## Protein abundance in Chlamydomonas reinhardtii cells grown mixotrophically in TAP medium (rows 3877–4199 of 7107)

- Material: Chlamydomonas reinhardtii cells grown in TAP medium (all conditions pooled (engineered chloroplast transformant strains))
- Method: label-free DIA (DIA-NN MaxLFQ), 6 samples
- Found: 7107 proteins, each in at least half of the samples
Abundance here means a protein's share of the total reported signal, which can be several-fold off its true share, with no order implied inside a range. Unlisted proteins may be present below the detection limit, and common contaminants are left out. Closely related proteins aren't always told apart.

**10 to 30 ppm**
- ACT2, Actin-related protein [O24426]
- CDJ2, Chloroplast DnaJ-like protein 2 [Q66YD1]
- CFAP44, Cilia- and flagella-associated protein 44 [A8J1V4]
- CFAP74, Cilia- and flagella-associated protein 74 [D4P3R7]
- CHLREDRAFT_32523, Acyl-lipid (7-3)-desaturase, chloroplastic [I2CYZ4]
- CHLRE_01g000800v5, Uncharacterized protein [A0A2K3E4P1]
- CHLRE_01g004651v5, Uncharacterized protein [A8JG00]
- CHLRE_01g008500v5, Uncharacterized protein [A0A2K3E5B2]
- CHLRE_01g012200v5, BTB domain-containing protein [A0A2K3E5K7]
- CHLRE_01g013650v5, WHIM1 domain-containing protein [A0A2K3E5S6]
- CHLRE_01g015250v5, DNA polymerase [A0A2K3E5T4]
- CHLRE_01g015650v5, tRNA-splicing endonuclease subunit Sen15 domain-containing protein [A8HPJ9]
- CHLRE_01g018450v5, DUF1214 domain-containing protein [A0A2K3E602]
- CHLRE_01g019100v5, Uncharacterized protein [A0A2K3E609]
- CHLRE_01g020050v5, TATA element modulatory factor 1 TATA binding domain-containing protein [A0A2K3E630]
- CHLRE_01g022500v5, Uncharacterized protein [A8HPY0]
- CHLRE_01g028000v5, Uncharacterized protein [A0A2K3E6J4]
- CHLRE_01g032450v5, Golgi apparatus protein 1 [A0A2K3E6T0]
- CHLRE_01g033000v5, TIR domain-containing protein [A0A2K3E6V3]
- CHLRE_01g034300v5, Bud22 domain-containing protein [A0A2K3E6Z7]
- CHLRE_01g035000v5, Uncharacterized protein [A0A2K3E700]
- CHLRE_01g037800v5, Thioredoxin domain-containing protein [A8HMA7]
- CHLRE_01g038250v5, Serine decarboxylase [A0A2K3E765]
- CHLRE_01g040400v5, Flagellar associated protein [A8HMI0]
- CHLRE_01g042550v5, ER membrane protein complex subunit 1 [A0A2K3E7I4]
- CHLRE_01g043100v5, Secondary thiamine-phosphate synthase enzyme [A0A2K3E7J4]
- CHLRE_01g045700v5, Plant heme peroxidase family profile domain-containing protein [A0A2K3E7Q6]
- CHLRE_01g047850v5, Aminotransferase class I/classII domain-containing protein [A8HN54]
- CHLRE_01g048900v5, Bromo domain-containing protein [A0A2K3E7W8]
- CHLRE_01g050550v5, Iron-binding zinc finger CDGSH type domain-containing protein [A8HND3]
- CHLRE_01g053750v5, BPL/LPL catalytic domain-containing protein [A0A2K3E884]
- CHLRE_01g054150v5, Thioredoxin reductase [A0A2K3E888]
- CHLRE_01g070567v5, DNA-directed RNA polymerase I subunit rpa49 [A0A2K3E8L0]
- CHLRE_02g077700v5, Rab-GAP TBC domain-containing protein [A0A2K3E0C8]
- CHLRE_02g078831v5, CSD domain-containing protein [A0A2K3E0D6]
- CHLRE_02g078885v5, Importin N-terminal domain-containing protein [A0A2K3E0E2]
- CHLRE_02g081650v5, DUF7906 domain-containing protein [A0A2K3E0N2]
- CHLRE_02g083050v5, Uncharacterized protein [A0A2K3E0R1]
- CHLRE_02g083900v5, 3'-5' exonuclease domain-containing protein [A0A2K3E0R0]
- CHLRE_02g084550v5, N-acetyltransferase domain-containing protein [A0A2K3E0Q6]
- CHLRE_02g086076v5, SET domain-containing protein [A0A2K3E0V7]
- CHLRE_02g089050v5, Hpc2-related domain-containing protein [A0A2K3E155]
- CHLRE_02g094350v5, Importin subunit alpha [A0A2K3E1G3]
- CHLRE_02g095113v5, CAP-Gly domain-containing protein [A0A2K3E1R1]
- CHLRE_02g095147v5, Alpha-1,3/1,6-mannosyltransferase ALG2 [A0A2K3E1V4]
- CHLRE_02g095148v5, Uncharacterized protein [A0A2K3E1X4]
- CHLRE_02g096950v5, DNA replication checkpoint mediator MRC1 domain-containing protein [A0A2K3E215]
- CHLRE_02g097100v5, Glycosyltransferase family 92 protein [A0A2K3E219]
- CHLRE_02g097227v5, Flagellar associated protein [A0A2K3E239]
- CHLRE_02g103600v5, Uncharacterized protein [A0A2K3E2G4]
- CHLRE_02g104650v5, RRM domain-containing protein [A0A2K3E2H4]
- CHLRE_02g106150v5, Peptidyl-prolyl cis-trans isomerase [A8I427]
- CHLRE_02g107050v5, AAA+ ATPase domain-containing protein [A0A2K3E2P7]
- CHLRE_02g142286v5, RING-type E3 ubiquitin transferase [A0A2K3E4D2]
- CHLRE_03g144544v5, Centrosomal protein of 70 kDa [A0A2K3DV43]
- CHLRE_03g145247v5, Uncharacterized protein [A8J328]
- CHLRE_03g153750v5, SnoaL-like domain-containing protein [A0A2K3DVW2]
- CHLRE_03g155300v5, Pherophorin domain-containing protein [A0A2K3DW03]
- CHLRE_03g158200v5, histone deacetylase [A0A2K3DW73]
- CHLRE_03g158600v5, 4-vinyl reductase 4VR domain-containing protein [A0A2K3DW79]
- CHLRE_03g159500v5, ornithine decarboxylase [A0A2K3DWA6]
- CHLRE_03g160900v5, Protein kinase domain-containing protein [A0A2K3DWD5]
- CHLRE_03g162100v5, protein-L-isoaspartate(D-aspartate) O-methyltransferase [A0A2K3DWG6]
- CHLRE_03g165550v5, Uncharacterized protein [A0A2K3DWP5]
- CHLRE_03g168150v5, Protein kinase domain-containing protein [A0A2K3DWW9]
- CHLRE_03g169950v5, JmjC domain-containing protein [A0A2K3DX10]
- CHLRE_03g170900v5, Centrosomal protein of 162 kDa [A0A2K3DX21]
- CHLRE_03g175800v5, 16S rRNA (uracil(1498)-N(3))-methyltransferase [A0A2K3DXF2]
- CHLRE_03g175850v5, DNA-(apurinic or apyrimidinic site) endonuclease [A0A2K3DXE2]
- CHLRE_03g177600v5, FAD-binding PCMH-type domain-containing protein [A0A2K3DXI0]
- CHLRE_03g178700v5, TOG domain-containing protein [A0A2K3DXK9]
- CHLRE_03g178750v5, BZIP domain-containing protein [A0A2K3DXL3]
- CHLRE_03g180850v5, Protein transport protein SEC23 [A8JH39]
- CHLRE_03g183500v5, Nucleolar protein 12 [A0A2K3DXW4]
- CHLRE_03g186150v5, Optic atrophy 3 protein [A0A2K3DY22]
- CHLRE_03g187150v5, Uncharacterized protein [A0A2K3DY36]
- CHLRE_03g192850v5, RNA cytidine acetyltransferase [A0A2K3DYI2]
- CHLRE_03g194300v5, Phytoene synthase [A0A2K3DYK3]
- CHLRE_03g194517v5, CCHC-type domain-containing protein [A0A2K3DC02]
- CHLRE_03g195600v5, Trehalase [A0A2K3DYM1]
- CHLRE_03g196150v5, Uncharacterized protein [A0A2K3DYN2]
- CHLRE_03g196400v5, Enhancer of polycomb-like protein [A0A2K3DYQ1]
- CHLRE_03g199400v5, Origin recognition complex subunit 2 [A0A2K3DZH6]
- CHLRE_03g200350v5, Methyltransferase type 11 domain-containing protein [A0A2K3DZF8]
- CHLRE_03g200991v5, Protein BCCIP homolog [A0A2K3DZK3]
- CHLRE_03g204353v5, Uncharacterized protein [A8JBR9]
- CHLRE_03g211073v5, protein-serine/threonine phosphatase [A0A2K3DZX3]
- CHLRE_04g214100v5, Sirohydrochlorin cobaltochelatase [A0A2K3DTU4]
- CHLRE_04g217915v5, Formate nitrite transporter [A0A2K3DTF1]
- CHLRE_04g217930v5, Senescence domain-containing protein [A0A2K3DTG9]
- CHLRE_04g217953v5, RRM domain-containing protein [A0A2K3DTJ9]
- CHLRE_04g218500v5, ShKT domain-containing protein [A0A2K3DU29]
- CHLRE_04g221200v5, Myb-like domain-containing protein [A0A2K3DU88]
- CHLRE_04g223600v5, Uncharacterized protein [A0A2K3DUE0]
- CHLRE_04g229948v5, tRNA-dihydrouridine(47) synthase [A0A2K3DUZ8]
- CHLRE_05g235500v5, Kinesin motor domain-containing protein [A0A2K3DSR2]
- CHLRE_05g239050v5, Methyltransferase type 12 domain-containing protein [A0A2K3DT13]
- CHLRE_05g239500v5, Flagellar associated protein [A0A2K3DT34]
- CHLRE_05g239900v5, Sulfatase N-terminal domain-containing protein [A0A2K3DT49]
- CHLRE_05g242950v5, Large ribosomal subunit protein uL22m [A0A2K3DSG6]
- CHLRE_05g244250v5, AAA+ ATPase domain-containing protein [A0A2K3DSC5]
- CHLRE_05g244850v5, Uncharacterized protein [A8I5E8]
- CHLRE_05g246900v5, Sulfocyanin-like C-terminal domain-containing protein [A0A2K3DS74]
- CHLRE_05g247550v5, Glutathione S-transferase [A0A2K3DS20]
- CHLRE_06g256000v5, Uncharacterized protein [A0A2K3DMD6]
- CHLRE_06g256200v5, Histone acetyltransferase GCN5 [A8HY46]
- CHLRE_06g256400v5, Uncharacterized protein [A0A2K3DME3]
- CHLRE_06g256450v5, Central apparatus associated protein C1a-34 [Q45QX4]
- CHLRE_06g259050v5, Glycosyltransferase family 92 protein [A0A2K3DML2]
- CHLRE_06g260200v5, Uncharacterized protein [A8HXK7]
- CHLRE_06g260600v5, EF-hand domain-containing protein [A0A2K3DMN5]
- CHLRE_06g260650v5, Nucleotide-diphospho-sugar transferase domain-containing protein [A0A2K3DMM9]
- CHLRE_06g266383v5, ATP-dependent RNA helicase DHX29-like UBA domain-containing protein [A0A2K3DN17]
- CHLRE_06g274400v5, Alpha N-terminal protein methyltransferase 1 [A0A2K3DNL8]
- CHLRE_06g274550v5, Protein kinase domain-containing protein [A0A2K3DNJ6]
- CHLRE_06g276050v5, ShKT domain-containing protein [A0A2K3DNN5]
- CHLRE_06g276100v5, Uncharacterized protein [A0A2K3DNM6]
- CHLRE_06g278126v5, Sphingomyelin phosphodiesterase 4 [A0A2K3DNY6]
- CHLRE_06g278154v5, Non-canonical E2 ubiquitin-conjugating enzyme C-terminal domain-containing protein [A8J940]
- CHLRE_06g278156v5, Flagellar associated protein [A0A2K3DP02]
- CHLRE_06g278234v5, WW domain-containing protein [A0A2K3DP80]
- CHLRE_06g278263v5, AB hydrolase-1 domain-containing protein [A0A2K3DPA7]
- CHLRE_06g278300v5, ALA-interacting subunit [A0A2K3DPF9]
- CHLRE_06g280200v5, Uncharacterized protein [A0A2K3DPN8]
- CHLRE_06g280850v5, Proteasome subunit beta [A8J212]
- CHLRE_06g285850v5, Uncharacterized protein [A0A2K3DPY4]
- CHLRE_06g286050v5, Mitochondrial carrier protein [A0A2K3DPZ8]
- CHLRE_06g287176v5, Smr domain-containing protein [A0A2K3DQ67]
- CHLRE_06g291050v5, Uncharacterized protein [A0A2K3DQ94]
- CHLRE_06g293516v5, Uncharacterized protein [A0A2K3DQF4]
- CHLRE_06g294200v5, DNA ligase (NAD(+)) [A0A2K3DQM5]
- CHLRE_06g310000v5, Clathrin/coatomer adaptor adaptin-like N-terminal domain-containing protein [A0A2K3DRS2]
- CHLRE_07g321100v5, glycerol kinase [A0A2K3DJ20]
- CHLRE_07g323500v5, Nucleotide exchange factor Fes1 domain-containing protein [A0A2K3DJ71]
- CHLRE_07g325350v5, Kinesin motor domain-containing protein [A0A2K3DJB1]
- CHLRE_07g325714v5, Uncharacterized protein [A0A2K3DJD4]
- CHLRE_07g325730v5, Telomere length regulation protein conserved domain-containing protein [A0A2K3DJF5]
- CHLRE_07g326100v5, Uncharacterized protein [A8IHS0]
- CHLRE_07g328075v5, Uncharacterized protein [A0A2K3DJN7]
- CHLRE_07g330550v5, Protein ZIP4 homolog [A0A2K3DJX3]
- CHLRE_07g337800v5, Mitochondrial ribosomal protein S17 [A0A2K3DKB4]
- CHLRE_07g340900v5, Cytokinin riboside 5'-monophosphate phosphoribohydrolase [A0A2K3DKQ2]
- CHLRE_07g341250v5, F-box domain-containing protein [A0A2K3DKP2]
- CHLRE_07g342350v5, Phosphodiesterase [A0A2K3DKM3]
- CHLRE_07g343400v5, Cyclic nucleotide-binding domain-containing protein [A0A2K3DKS7]
- CHLRE_07g346150v5, BAH domain-containing protein [A0A2K3DKY6]
- CHLRE_07g349300v5, Uncharacterized protein [A0A2K3DL63]
- CHLRE_07g350950v5, Uncharacterized protein [A0A2K3DLC4]
- CHLRE_07g354200v5, Glyceraldehyde 3-phosphate dehydrogenase NAD(P) binding domain-containing protein [A8JFT3]
- CHLRE_07g354600v5, Orc1-like AAA ATPase domain-containing protein [A0A2K3DLI6]
- CHLRE_07g356150v5, CAAX prenyl protease [A0A2K3DLM4]
- CHLRE_08g359650v5, Uncharacterized protein [A0A2K3DGD0]
- CHLRE_08g362850v5, Uncharacterized protein [A0A2K3DGL7]
- CHLRE_08g363700v5, Uncharacterized protein [A0A2K3DGN7]
- CHLRE_08g364100v5, Uncharacterized protein [A8J3X4]
- CHLRE_08g368500v5, Uncharacterized protein [A8J450]
- CHLRE_08g370550v5, FAD-binding PCMH-type domain-containing protein [A0A2K3DH85]
- CHLRE_08g373500v5, F-box domain-containing protein [A0A2K3DHI4]
- CHLRE_08g376700v5, mRNA guanylyltransferase [A0A2K3DHR0]
- CHLRE_08g377850v5, Fe2OG dioxygenase domain-containing protein [A0A2K3DHT9]
- CHLRE_08g380400v5, HORMA domain-containing protein [A0A2K3DI01]
- CHLRE_08g382900v5, Uncharacterized protein [A0A2K3DI73]
- CHLRE_08g385850v5, Protein kinase domain-containing protein [A0A2K3DIE2]
- CHLRE_09g386747v5, Methyltransferase FkbM domain-containing protein [A0A2K3DCG4]
- CHLRE_09g387134v5, Uncharacterized protein [A8J116]
- CHLRE_09g388097v5, Bacterial surface antigen (D15) domain-containing protein [A0A2K3DDY0]
- CHLRE_09g390750v5, EGF-like domain-containing protein [A0A2K3DDH5]
- CHLRE_09g391600v5, GATA-type domain-containing protein [A0A2K3DDG5]
- CHLRE_09g393506v5, Uncharacterized protein [A8J090]
- CHLRE_09g398350v5, U-box domain-containing protein [A0A2K3DD15]
- CHLRE_09g398919v5, Uncharacterized protein [A0A2K3DET8]
- CHLRE_09g399150v5, Uncharacterized protein [A0A2K3DCY7]
- CHLRE_09g400627v5, Coenzyme Q-binding protein COQ10 START domain-containing protein [A0A2K3DEZ2]
- CHLRE_09g401330v5, Uncharacterized protein [A0A2K3DF05]
- CHLRE_09g402150v5, Bacterial bifunctional deaminase-reductase C-terminal domain-containing protein [A0A2K3DCR7]
- CHLRE_09g404350v5, Exportin-4 [A0A2K3DCL6]
- CHLRE_09g405950v5, Flagellar associated protein [A8J823]
- CHLRE_09g408100v5, MYND-type domain-containing protein [A0A2K3DFG7]
- CHLRE_09g409801v5, HD/PDEase domain-containing protein [A0A2K3DFK8]
- CHLRE_09g410350v5, Uncharacterized protein [A0A2K3DFJ8]
- CHLRE_10g419750v5, Plastid-encoded RNA polymerase subunit alpha [A0A2K3D929]
- CHLRE_10g423500v5, Heme oxygenase [A0A2K3D9D4]
- CHLRE_10g424000v5, Uncharacterized protein [A0A2K3D9D7]
- CHLRE_10g428650v5, Uncharacterized protein [A0A2K3D9N8]
- CHLRE_10g430050v5, E2 ubiquitin-conjugating enzyme [A0A2K3D9T3]
- CHLRE_10g431150v5, TOG domain-containing protein [A0A2K3D9W0]
- CHLRE_10g439600v5, Protein ROOT HAIR DEFECTIVE 3 homolog [A0A2K3DAF4]
- CHLRE_10g447735v5, MSP domain-containing protein [A0A2K3DAY4]
- CHLRE_10g453807v5, PDZ domain-containing protein [A0A2K3DBC8]
- CHLRE_10g460650v5, PPIase cyclophilin-type domain-containing protein [A0A2K3DBU5]
- CHLRE_10g462700v5, Pre-mRNA cleavage factor Im 25 kDa subunit [A0A2K3DC04]
- CHLRE_10g463850v5, Uncharacterized protein [A0A2K3DC29]
- CHLRE_10g465650v5, Nephrocystin 3-like N-terminal domain-containing protein [A0A2K3DC79]
- CHLRE_11g467500v5, MHD2 domain-containing protein [A0A2K3D823]
- CHLRE_11g467568v5, Protein kinase domain-containing protein [A0A2K3D7A2]
- CHLRE_11g467692v5, Uncharacterized protein [A0A2K3D7P9]
- CHLRE_11g467766v5, RNA-splicing ligase RtcB homolog [A0A2K3D806]
- CHLRE_11g468450v5, Caltractin [A8JC40]
- CHLRE_11g475650v5, Uncharacterized protein [A0A2K3D8C3]
- CHLRE_11g476050v5, AAA+ ATPase domain-containing protein [A0A2K3D8D3]
- CHLRE_11g476376v5, RNA polymerase III subunit RPC82-related helix-turn-helix domain-containing protein [A0A2K3D8D9]
- CHLRE_11g477150v5, TATA element modulatory factor 1 TATA binding domain-containing protein [A0A2K3D8E2]
- CHLRE_11g482850v5, TPX2 C-terminal domain-containing protein [A0A2K3D8V9]
- CHLRE_12g484900v5, Flagellar associated protein [A0A2K3D1R4]
- CHLRE_12g487100v5, methionine--tRNA ligase [A0A2K3D2C1]
- CHLRE_12g489450v5, Guanylate cyclase domain-containing protein [A0A2K3D273]
- CHLRE_12g490600v5, Uncharacterized protein [A8ILP7]
- CHLRE_12g492450v5, Uncharacterized protein [A0A2K3D1X2]
- CHLRE_12g492850v5, Flagellar associated protein [A0A2K3D1W2]
- CHLRE_12g499000v5, Coiled-coil domain-containing protein 86 [A8JGI7]
- CHLRE_12g503150v5, SF4 helicase domain-containing protein [A0A2K3D357]
- CHLRE_12g505650v5, BHLH domain-containing protein [A0A2K3D2Y6]
- CHLRE_12g509150v5, Enkurin domain-containing protein [A0A2K3D2P1]
- CHLRE_12g509250v5, Thioredoxin domain-containing protein [A0A2K3D2N8]
- CHLRE_12g509700v5, Uncharacterized protein [A8IKI6]
- CHLRE_12g509900v5, Fungal lipase-like domain-containing protein [A0A2K3D2P3]
- CHLRE_12g511600v5, UDENN domain-containing protein [A0A2K3D2J2]
- CHLRE_12g514950v5, SF4 helicase domain-containing protein [A0A2K3D3N5]
- CHLRE_12g515500v5, C2H2-type domain-containing protein [A0A2K3D3Q9]
- CHLRE_12g518200v5, DnaJ homolog subfamily C member 10 [A0A2K3D3W5]
- CHLRE_12g519150v5, RING-type E3 ubiquitin transferase [A0A2K3D3Y4]
- CHLRE_12g520550v5, Importin N-terminal domain-containing protein [A0A2K3D415]
- CHLRE_12g521100v5, Uncharacterized protein [A0A2K3D437]
- CHLRE_12g521700v5, starch synthase [A0A2K3D443]
- CHLRE_12g522550v5, Kinesin-like protein [A0A2K3D468]
- CHLRE_12g522850v5, DEAD-box ATP-dependent RNA helicase 24 [A0A2K3D464]
- CHLRE_12g528950v5, PUM-HD domain-containing protein [A0A2K3D4N6]
- CHLRE_12g529350v5, Methyltransferase type 11 domain-containing protein [A0A2K3D4P7]
- CHLRE_12g530050v5, Inositol polyphosphate-related phosphatase domain-containing protein [A0A2K3D4R5]
- CHLRE_12g532800v5, SET domain-containing protein [A0A2K3D4Y3]
- CHLRE_12g534450v5, Uncharacterized protein [A8IVP1]
- CHLRE_12g535550v5, Serine aminopeptidase S33 domain-containing protein [A0A2K3D555]
- CHLRE_12g535750v5, CN hydrolase domain-containing protein [A0A2K3D548]
- CHLRE_12g537641v5, Uncharacterized protein [A0A2K3D5A5]
- CHLRE_12g538000v5, WW domain-containing protein [A0A2K3D5A8]
- CHLRE_12g538150v5, Chloride conductance regulatory protein ICln [A0A2K3D5B6]
- CHLRE_12g539050v5, Conserved oligomeric Golgi complex subunit 2 [A0A2K3D5D6]
- CHLRE_12g540200v5, RNA helicase [A0A2K3D6Z4]
- CHLRE_12g547400v5, Uncharacterized protein [A8IYC7]
- CHLRE_12g550700v5, phosphoribosylglycinamide formyltransferase 1 [A0A2K3D664]
- CHLRE_12g551850v5, NADPH-dependent diflavin oxidoreductase 1 [A0A2K3D634]
- CHLRE_12g551950v5, Protein LHCP TRANSLOCATION DEFECT [A8IYJ6]
- CHLRE_12g554700v5, R-SNARE protein, Sec22-family [A8IYP2]
- CHLRE_13g568150v5, Uncharacterized protein [A0A2K3CZF7]
- CHLRE_13g570350v5, ABC1 atypical kinase-like domain-containing protein [A0A2K3CZL9]
- CHLRE_13g576600v5, Protein kinase domain-containing protein [A0A2K3D017]
- CHLRE_13g577450v5, glycerol-3-phosphate dehydrogenase [A0A2K3D061]
- CHLRE_13g579566v5, Carbohydrate binding module family 25 domain-containing protein [A0A2K3D091]
- CHLRE_13g579901v5, Protease Do-like PDZ domain-containing protein [A0A2K3D0A8]
- CHLRE_13g580250v5, Inner centromere protein ARK-binding domain-containing protein [A0A2K3D0B5]
- CHLRE_13g582476v5, NAD(+) diphosphatase [A0A2K3D0H0]
- CHLRE_13g583600v5, Uncharacterized protein [A8HU66]
- CHLRE_14g609300v5, Uncharacterized protein [A0A2K3CX51]
- CHLRE_14g609400v5, Protein-methionine-S-oxide reductase [A0A2K3CX65]
- CHLRE_14g611250v5, DM10 domain-containing protein [A0A2K3CXB1]
- CHLRE_14g611700v5, LysM domain-containing protein [A0A2K3CXE1]
- CHLRE_14g617850v5, Uncharacterized protein [A0A2K3CXQ8]
- CHLRE_14g619300v5, Peptidyl-prolyl cis-trans isomerase [A0A2K3CXU9]
- CHLRE_14g619350v5, ATPase [A0A2K3CXV0]
- CHLRE_14g623150v5, Cleavage/polyadenylation specificity factor A subunit N-terminal domain-containing protein [A0A2K3CY40]
- CHLRE_14g627576v5, AAA+ ATPase domain-containing protein [A0A2K3CYE9]
- CHLRE_14g629200v5, Trichohyalin-plectin-homology domain-containing protein [A8IUX7]
- CHLRE_14g631250v5, Uncharacterized protein [A0A2K3CYS5]
- CHLRE_14g632350v5, Uncharacterized protein [A0A2K3CYS9]
- CHLRE_15g636500v5, Uncharacterized protein [A8JDX1]
- CHLRE_15g637050v5, Uncharacterized protein [A8JEB9]
- CHLRE_15g639500v5, Uncharacterized protein [A0A2K3CWP9]
- CHLRE_15g641400v5, Uncharacterized protein [A0A2K3CWV3]
- CHLRE_16g649600v5, Uncharacterized protein [A8J9J7]
- CHLRE_16g650350v5, Helicase-associated domain-containing protein [A8J9I2]
- CHLRE_16g654992v5, tRNA:m(4)X modification enzyme TRM13 [A0A2K3CT40]
- CHLRE_16g656700v5, Kinesin-like protein [A0A2K3CT87]
- CHLRE_16g657850v5, J domain-containing protein [A0A2K3CTB2]
- CHLRE_16g659700v5, Uncharacterized protein [A0A2K3CTI5]
- CHLRE_16g660390v5, Sulfotransferase domain-containing protein [A0A2K3CTH1]
- CHLRE_16g662000v5, ATP-dependent RNA helicase [A0A2K3CTL9]
- CHLRE_16g666000v5, Snurportin-1 [A0A2K3CTV5]
- CHLRE_16g671100v5, COP9 signalosome complex subunit 3 [A0A2K3CUI2]
- CHLRE_16g676850v5, AAA+ ATPase domain-containing protein [A0A2K3CVB9]
- CHLRE_16g678100v5, Vacuolar protein sorting-associated protein 28 homolog [A8J3R6]
- CHLRE_16g678452v5, t-SNARE coiled-coil homology domain-containing protein [A0A2K3CU06]
- CHLRE_16g679200v5, Peroxisomal ATPase PEX1 [A0A2K3CV78]
- CHLRE_16g679221v5, Uncharacterized protein [A0A2K3CVW7]
- CHLRE_16g679900v5, 5'-3' exoribonuclease [A0A2K3CV53]
- CHLRE_16g682450v5, Ankyrin repeat domain-containing protein 54 [A0A2K3CUY8]
- CHLRE_16g685250v5, Peptidase S8/S53 domain-containing protein [A0A2K3CUS3]
- CHLRE_16g687450v5, RCK N-terminal domain-containing protein [A0A2K3CUL6]
- CHLRE_16g687742v5, FAS1 domain-containing protein [A0A2K3CW59]
- CHLRE_16g690450v5, Radial spoke protein 10 [A0A2K3CU78]
- CHLRE_16g691900v5, Pseudouridine synthase I TruA alpha/beta domain-containing protein [A0A2K3CSL6]
- CHLRE_17g699350v5, Methyltransferase domain-containing protein [A0A2K3CNU8]
- CHLRE_17g703600v5, Uncharacterized protein [A0A2K3CP35]
- CHLRE_17g707100v5, Uncharacterized protein [A0A2K3CPB5]
- CHLRE_17g707650v5, Uncharacterized protein [A8IRA4]
- CHLRE_17g711100v5, Bromo domain-containing protein [A0A2K3CPN3]
- CHLRE_17g716850v5, RING-type domain-containing protein [A0A2K3CQ16]
- CHLRE_17g719500v5, Amine oxidase domain-containing protein [A0A2K3CQ67]
- CHLRE_17g722450v5, Uncharacterized protein [A0A2K3CQE0]
- CHLRE_17g724700v5, Rieske domain-containing protein [A0A2K3CQL5]
- CHLRE_17g725200v5, MDR-like ABC transporter [A0A2K3CQM8]
- CHLRE_17g725900v5, Flagellar associated protein [A0A2K3CQN6]
- CHLRE_17g726300v5, Uncharacterized protein [A8J6P9]
- CHLRE_17g734150v5, TIP41-like protein [A0A2K3CR83]
- CHLRE_17g737350v5, WSC domain-containing protein [A0A2K3CRH2]
- CHLRE_17g738751v5, Uncharacterized protein [A0A2K3CRK6]
- CHLRE_17g740350v5, Uncharacterized protein [A0A2K3CRP9]
- CHLRE_17g744947v5, tRNA/rRNA methyltransferase SpoU type domain-containing protein [A0A2K3CS04]
- CHLRE_17g746697v5, Uncharacterized protein [A0A2K3CS38]
- CHLRE_18g749247v5, TOG domain-containing protein [A0A2K3CNJ0]
- CHLRE_19g750097v5, Uncharacterized protein [A0A2K3CND4]
- CHLRE_24g755247v5, UBA domain-containing protein [A0A2K3CN29]
- DHC1B, Cytoplasmic dynein 2 heavy chain 1 [Q9SMH5]
- dnaaf10, Dynein axonemal assembly factor 10 [A8J3F6]
- FDX4, Ferredoxin [Q2HZ23]
- HST, Homogentisate solanesyltransferase, chloroplastic [A1JHN0]
- KAP, Kinesin associated protein [Q5G8B9]
- LSM4, U6 snRNA-associated Sm-like protein LSm4 [A8HYN9]
- mat3, Retinoblastoma-like protein [A8HY72]
- MBB1, PsbB mRNA maturation factor Mbb1, chloroplastic [Q9FNS4]
- NAC2, PsbD mRNA maturation factor Nac2, chloroplastic [Q9LEM8]
- PHR2, Deoxyribodipyrimidine photo-lyase [Q9XHE2]
- PRMT1, Protein arginine N-methyltransferase 1 [A8IEF3]
- SODA, Superoxide dismutase [Mn], mitochondrial [Q42684]